Title: SORBS3 Sorbin and SH3 domain containing 3, Sus scrofa

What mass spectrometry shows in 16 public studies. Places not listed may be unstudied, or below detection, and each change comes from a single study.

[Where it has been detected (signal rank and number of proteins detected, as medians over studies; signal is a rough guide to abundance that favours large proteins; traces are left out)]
- artery	no. 180 of 2100 (1 study)
- glomerulus	no. 290 of 1400 (1 study)
- lung	no. 520 of 2800 (2 studies, 420 to 610)
- lung lower lobe	no. 780 of 3200 (1 study)
- lung upper lobe	no. 840 of 2900 (1 study)
- lung	no. 1100 of 4200 (2 studies, 930 to 1300)
- kidney	no. 1200 of 3300 (1 study)
- airway leukocytes	no. 1600 of 2400 (1 study)
- granulosa cells	no. 2400 of 4300 (1 study)
- endometrium	no. 2800 of 5100 (1 study)
- liver	no. 3000 of 5600 (1 study)
- longissimus dorsi muscle	no. 2900 of 5100 (1 study)
- anterior pituitary cells	no. 3500 of 6400 (1 study)
- pancreas	no. 3800 of 6900 (1 study)
- left ventricle	no. 3400 of 5000 (1 study)
- right atrium	no. 3600 of 5200 (1 study)

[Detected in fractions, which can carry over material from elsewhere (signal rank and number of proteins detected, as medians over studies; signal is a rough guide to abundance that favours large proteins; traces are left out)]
- artery, decellularized extracellular matrix	no. 160 of 2400 (1 study)

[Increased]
- skeletal muscle (tibialis cranialis) of 3.5-month-old pigs; Duchenne muscular dystrophy model (DMD exon 52 deletion) vs wild type: 1.7x (n=3)

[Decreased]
- longissimus dorsi muscle of large-body Lijiang pigs; 6 months vs 0 months old, large-body Lijiang pigs: 1.6x (n=3)